## Escherichia coli lit Cell death peptidase [P11072]

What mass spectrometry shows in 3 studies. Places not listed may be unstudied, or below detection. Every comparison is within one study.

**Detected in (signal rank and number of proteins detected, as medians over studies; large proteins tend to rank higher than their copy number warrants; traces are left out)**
* cultured cells (Escherichia coli with Escherichia virus T7): no. 1900 of 2700 (1 study)

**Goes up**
* glucose plus casamino acids vs glucose only, strain LY177, in Escherichia coli cells grown in M9 minimal medium: quantified only in LY177 CAA (n=3)

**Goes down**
* aerobic vs anaerobic growth, wild type, in Escherichia coli K-12 MG1655 cells grown in MOPS glucose minimal medium: 1.7× (n=3)